# Neurospora crassa NCU02319 – Aminopeptidase [Q7S416]

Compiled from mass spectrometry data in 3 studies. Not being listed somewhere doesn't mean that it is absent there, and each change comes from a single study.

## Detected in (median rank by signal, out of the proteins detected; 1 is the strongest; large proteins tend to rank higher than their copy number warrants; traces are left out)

- mycelium | #190 of 3600 (1 study)
- conidia | #460 of 3600 (1 study)
- cultured cells | #460 of 3200 (2 studies, 430 to 490)